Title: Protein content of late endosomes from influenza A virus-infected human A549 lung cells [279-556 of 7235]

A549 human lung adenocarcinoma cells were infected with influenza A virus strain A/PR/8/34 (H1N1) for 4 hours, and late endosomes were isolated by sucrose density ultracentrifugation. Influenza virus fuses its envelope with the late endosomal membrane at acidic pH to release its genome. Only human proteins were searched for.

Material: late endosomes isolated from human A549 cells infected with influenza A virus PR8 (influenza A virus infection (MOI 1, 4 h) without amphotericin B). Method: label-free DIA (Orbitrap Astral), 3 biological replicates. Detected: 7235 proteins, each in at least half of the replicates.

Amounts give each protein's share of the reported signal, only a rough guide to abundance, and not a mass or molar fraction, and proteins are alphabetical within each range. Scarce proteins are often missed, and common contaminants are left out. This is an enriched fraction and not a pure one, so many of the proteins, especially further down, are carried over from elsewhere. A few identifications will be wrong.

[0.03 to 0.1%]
Phospholipid-transporting ATPase ABCA3 (ABCA3); ATP-binding cassette sub-family C member 3 (ABCC3); Long-chain-fatty-acid--CoA ligase 4 (ACSL4); Actin-related protein 2 (ACTR2); Protein AHNAK2 (AHNAK2); Aldo-keto reductase family 1 member C3 (AKR1C3); Aldehyde dehydrogenase family 3 member A2 (ALDH3A2); Annexin A5 (ANXA5); AP-2 complex subunit mu (AP2M1); AP-2 complex subunit sigma (AP2S1); ADP-ribosylation factor 4 (ARF4); ADP-ribosylation factor 5 (ARF5); ADP-ribosylation factor 6 (ARF6); Arginase-1 (ARG1); ADP-ribosylation factor-like protein 8A (ARL8A); Actin-related protein 2/3 complex subunit 2 (ARPC2); Actin-related protein 2/3 complex subunit 4 (ARPC4); Arylsulfatase A (ARSA); Arylsulfatase B (ARSB); ATP synthase F(1) complex subunit beta, mitochondrial (ATP5F1B); V-type proton ATPase subunit F (ATP6V1F); Tyrosine-protein kinase receptor UFO (AXL); Beta-1,4-galactosyltransferase 1 (B4GALT1); Lysosomal alpha-glucosidase (B7Z5V6); ADP-ribosyl cyclase/cyclic ADP-ribose hydrolase 2 (BST1); Carbonic anhydrase 12 (CA12); Calpain small subunit 1 (CAPNS1); F-actin-capping protein subunit beta (CAPZB); T-complex protein 1 subunit beta (CCT2); T-complex protein 1 subunit gamma (CCT3).
T-complex protein 1 subunit delta (CCT4); T-complex protein 1 subunit eta (CCT7); Complement decay-accelerating factor (CD55); Cell division control protein 42 homolog (CDC42); CUB domain-containing protein 1 (CDCP1); Cadherin-1 (CDH1); Cell surface hyaluronidase CEMIP2 (CEMIP2); Creatine kinase M-type (CKM); Battenin (CLN3); Clathrin heavy chain 1 (CLTC); Citrate synthase, mitochondrial (CS); Pro-cathepsin H (CTSH); Coxsackievirus and adenovirus receptor (CXADR); Discoidin, CUB and LCCL domain-containing protein 2 (DCBLD2); DnaJ homolog subfamily C member 5 (DNAJC5); Deoxyribonuclease-2-alpha (DNASE2); Desmoglein-2 (DSG2); Destrin (DSTN); 3-beta-hydroxysteroid-Delta(8),Delta(7)-isomerase (EBP); Endothelin-converting enzyme 1 (ECE1); EGF-like repeat and discoidin I-like domain-containing protein 3 (EDIL3); Elongation factor 1-beta (EEF1B2); Elongation factor 1-gamma (EEF1G); Elongation factor 2 (EEF2); ER membrane protein complex subunit 1 (EMC1); Band 4.1-like protein 1 (EPB41L1); Erlin-2 (ERLIN2); Endoplasmic reticulum metallopeptidase 1 (ERMP1); ERO1-like protein alpha (ERO1A); Endoplasmic reticulum resident protein 29 (ERP29).
Extended synaptotagmin-1 (ESYT1); Junctional adhesion molecule A (F11R); Fatty acid-binding protein 5 (FABP5); Fatty acid synthase (FASN); Peptidyl-prolyl cis-trans isomerase FKBP1A (FKBP1A); Peptidyl-prolyl cis-trans isomerase FKBP2 (FKBP2); Filamin-B (FLNB); Tissue alpha-L-fucosidase (FUCA1); Plasma alpha-L-fucosidase (FUCA2); Galactocerebrosidase (GALC); N-acetylgalactosamine-6-sulfatase (GALNS); Guanine nucleotide-binding protein G(i) subunit alpha-1 (GNAI1); Guanine nucleotide-binding protein G(q) subunit alpha (GNAQ); Golgin subfamily A member 7 (GOLGA7); Glucose-6-phosphate isomerase (GPI); Glutathione S-transferase P (GSTP1); Histone H1.4 (H1-4); Heme oxygenase 1 (HMOX1); Heterogeneous nuclear ribonucleoproteins A2/B1 (HNRNPA2B1); Heterogeneous nuclear ribonucleoprotein K (HNRNPK); Very-long-chain 3-oxoacyl-CoA reductase (HSD17B12); 60 kDa heat shock protein, mitochondrial (HSPD1); Integrin alpha-6 (ITGA6); Integrin alpha-V (ITGAV); Integrin beta-4 (ITGB4); Integrin beta-5 (ITGB5); Keratin, type I cytoskeletal 19 (KRT19); Lysosome-associated membrane glycoprotein 2 (LAMP2); Ragulator complex protein LAMTOR2 (LAMTOR2); Ragulator complex protein LAMTOR3 (LAMTOR3).
Glutathione S-transferase LANCL1 (LANCL1); Galectin-7 (LGALS7); Galectin-8 (LGALS8); Protein ERGIC-53 (LMAN1); Lysosomal cobalamin transport escort protein LMBD1 (LMBRD1); Prelamin-A/C (LMNA); Tyrosine-protein kinase Lyn (LYN); Cation-dependent mannose-6-phosphate receptor (M6PR); Alpha-mannosidase 2 (MAN2A1); Epididymis-specific alpha-mannosidase (MAN2B2); Major facilitator superfamily domain-containing protein 8 (MFSD8); Mannose-P-dolichol utilization defect 1 protein (MPDU1); Myelin protein zero-like protein 1 (MPZL1); Protein LYRIC (MTDH); C-1-tetrahydrofolate synthase, cytoplasmic (MTHFD1); Myosin-9 (MYH9); Unconventional myosin-Ib (MYO1B); Nicotinamide phosphoribosyltransferase (NAMPT); Alpha-soluble NSF attachment protein (NAPA); NAD(P)H-hydrate epimerase (NAXE); Nucleoside diphosphate kinase B (NME2); Puromycin-sensitive aminopeptidase (NPEPPS); NAD(P)H dehydrogenase [quinone] 1 (NQO1); Vesicle-fusing ATPase (NSF); Nuclear transport factor 2 (NUTF2); Osteopetrosis-associated transmembrane protein 1 (OSTM1); Proliferation-associated protein 2G4 (PA2G4); Polyadenylate-binding protein 1 (PABPC1); Platelet-activating factor acetylhydrolase IB subunit beta (PAFAH1B1); ATP-dependent 6-phosphofructokinase, platelet type (PFKP).
Membrane-associated progesterone receptor component 2 (PGRMC2); Type 1 phosphatidylinositol 4,5-bisphosphate 4-phosphatase (PIP4P1); Serine/threonine-protein kinase N2 (PKN2); 1-phosphatidylinositol 4,5-bisphosphate phosphodiesterase delta-3 (PLCD3); Plectin (PLEC); Procollagen-lysine,2-oxoglutarate 5-dioxygenase 2 (PLOD2); Plexin-B2 (PLXNB2); Podocalyxin (PODXL); NADPH--cytochrome P450 reductase (POR); Peptidyl-prolyl cis-trans isomerase A (PPIA); Proteasome subunit beta type-2 (PSMB2); Receptor-type tyrosine-protein phosphatase eta (PTPRJ); Ras-related protein Rab-13 (RAB13); Ras-related protein Rab-21 (RAB21); Ras-related protein Rab-27B (RAB27B); Ras-related protein Rab-32 (RAB32); Ras-related protein Rab-5A (RAB5A); Ras-related protein Rab-8A (RAB8A); Ras-related protein Rab-9A (RAB9A); Small ribosomal subunit protein RACK1 (RACK1); Ras-related protein Ral-B (RALB); Protein RER1 (RER1); Ribonuclease T2 (RNASET2); Large ribosomal subunit protein uL1 (RPL10A); Large ribosomal subunit protein uL14 (RPL23); Large ribosomal subunit protein uL24 (RPL26); Large ribosomal subunit protein eL34 (RPL34); Large ribosomal subunit protein uL29 (RPL35); Large ribosomal subunit protein uL4 (RPL4); Large ribosomal subunit protein uL30 (RPL7).
Large ribosomal subunit protein eL8 (RPL7A); Large ribosomal subunit protein uL10 (RPLP0); Large ribosomal subunit protein P2 (RPLP2); Dolichyl-diphosphooligosaccharide--protein glycosyltransferase subunit 2 (RPN2); Small ribosomal subunit protein eS19 (RPS19); Small ribosomal subunit protein eS4, X isoform (RPS4X); Small ribosomal subunit protein uS4 (RPS9); Ras-related GTP-binding protein A (RRAGA); Ras-related protein R-Ras (RRAS); Protein S100-A10 (S100A10); Protein S100-A4 (S100A4); Secretory carrier-associated membrane protein 4 (SCAMP4); Protein scribble homolog (SCRIB); Vesicle-trafficking protein SEC22b (SEC22B); Glia-derived nexin (SERPINE2); 14-3-3 protein sigma (SFN); Sphingosine-1-phosphate lyase 1 (SGPL1); N-sulphoglucosamine sulphohydrolase (SGSH); Natural resistance-associated macrophage protein 2 (SLC11A2); Solute carrier family 12 member 9 (SLC12A9); Solute carrier family 22 member 3 (SLC22A3); ADP/ATP translocase 2 (SLC25A5); Equilibrative nucleoside transporter 1 (SLC29A1); Solute carrier family 2, facilitated glucose transporter member 1 (SLC2A1); Solute carrier family 2, facilitated glucose transporter member 3 (SLC2A3); Solute carrier family 2, facilitated glucose transporter member 6 (SLC2A6); Sodium-coupled neutral amino acid symporter 2 (SLC38A2); Sodium-coupled neutral amino acid transporter 7 (SLC38A7); Proton-coupled folate transporter (SLC46A1); Anion exchange protein 2 (SLC4A2).
Solute carrier family 52, riboflavin transporter, member 2 (SLC52A2); Synaptosomal-associated protein 23 (SNAP23); Signal peptidase complex subunit 2 (SPCS2); Spectrin beta chain, non-erythrocytic 1 (SPTBN1); Serine palmitoyltransferase 1 (SPTLC1); Proto-oncogene tyrosine-protein kinase Src (SRC); StAR-related lipid transfer protein 3 (STARD3); Stress-induced-phosphoprotein 1 (STIP1); Receptor for retinol uptake STRA6 (STRA6); Syntaxin-10 (STX10); Syntaxin-8 (STX8); Surfeit locus protein 4 (SURF4); Small VCP/p97-interacting protein (SVIP); Tax1-binding protein 1 (TAX1BP1); Testis-expressed protein 264 (TEX264); Protein-glutamine gamma-glutamyltransferase 2 (TGM2); Protein lifeguard 3 (TMBIM1); Transmembrane emp24 domain-containing protein 10 (TMED10); Transmembrane emp24 domain-containing protein 5 (TMED5); Transmembrane emp24 domain-containing protein 9 (TMED9); Transmembrane protein 104 (TMEM104); Voltage-gated monoatomic cation channel TMEM109 (TMEM109); Transmembrane protein 179B (TMEM179B); Transmembrane protein 184C (TMEM184C); Transmembrane protein 268 (TMEM268); Transmembrane protein 33 (TMEM33); Tumor necrosis factor receptor superfamily member 10B (TNFRSF10B); Two pore channel protein 2 (TPCN2); Tropomyosin alpha-1 chain (TPM1); Tropomyosin beta chain (TPM2).
Vesicle-associated membrane protein 2 (VAMP2); Vesicle-associated membrane protein 7 (VAMP7); Vinculin (VCL); Non-selective voltage-gated ion channel VDAC3 (VDAC3); Vacuolar ATPase assembly integral membrane protein VMA21 (VMA21); Vacuolar protein sorting-associated protein 26A (VPS26A); Vacuolar protein sorting-associated protein 29 (VPS29); WD repeat-containing protein 1 (WDR1); 14-3-3 protein beta/alpha (YWHAB); 14-3-3 protein epsilon (YWHAE); 14-3-3 protein gamma (YWHAG); 14-3-3 protein theta (YWHAQ); CAAX prenyl protease 1 homolog (ZMPSTE24).

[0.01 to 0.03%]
ATP-citrate synthase (ACLY); Alpha-actinin-1 (ACTN1); Annexin A4 (ANXA4); AP-2 complex subunit alpha-1 (AP2A1); ADP-ribosylation factor-like protein 1 (ARL1); V-type proton ATPase 116 kDa subunit a 2 (ATP6V0A2); Calumenin (CALU); T-complex protein 1 subunit zeta (CCT6A); Protein canopy homolog 2 (CNPY2); Collagen alpha-1(I) chain (COL1A1); Dystroglycan 1 (DAG1); Disks large homolog 1 (DLG1); Dolichol-phosphate mannosyltransferase subunit 1 (DPM1); Dihydropyrimidinase-related protein 2 (DPYSL2); Eukaryotic initiation factor 4A-I (EIF4A1); Rab GDP dissociation inhibitor beta (GDI2); Gap junction alpha-1 protein (GJA1); Golgi apparatus protein 1 (GLG1); Protein GOLM2 (GOLM2).
Histone H3-7 (H3-7); Heterogeneous nuclear ribonucleoprotein U (HNRNPU); IGL@ protein (IGL@); IST1 homolog (IST1); LIM and SH3 domain protein 1 (LASP1); Galectin-1 (LGALS1); Lamin-B1 (LMNB1); Low-density lipoprotein receptor-related protein 10 (LRP10); Microsomal glutathione S-transferase 1 (MGST1); Myeloid-derived growth factor (MYDGF); NHL repeat-containing protein 3 (NHLRC3); Phosphatidylethanolamine-binding protein 1 (PEBP1); Proteasome subunit alpha type-3 (PSMA3); Proteasome subunit alpha type-7 (PSMA7); Proteasome subunit beta type-1 (PSMB1); Proteasome subunit beta type-5 (PSMB5); Glycogen phosphorylase, liver form (PYGL); Ras-related protein Rab-3D (RAB3D); GTP-binding nuclear protein Ran (RAN).
Reticulocalbin-1 (RCN1); Receptor expression-enhancing protein 5 (REEP5); Large ribosomal subunit protein eL33 (RPL35A); Small ribosomal subunit protein uS10 (RPS20); Ras-related protein R-Ras2 (RRAS2); Protein S100-A8 (S100A8); Protein S100-A9 (S100A9); Secretory carrier-associated membrane protein 2 (SCAMP2); Serpin H1 (SERPINH1); Solute carrier family 2, facilitated glucose transporter member 8 (SLC2A8); Sex-determining region Y protein (SRY); Translocon-associated protein subunit delta (SSR4); Transgelin-2 (TAGLN2); Transmembrane protein 87A (TMEM87A); Tumor susceptibility gene 101 protein (TSG101); UTP--glucose-1-phosphate uridylyltransferase (UGP2); Vesicle-associated membrane protein-associated protein A (VAPA).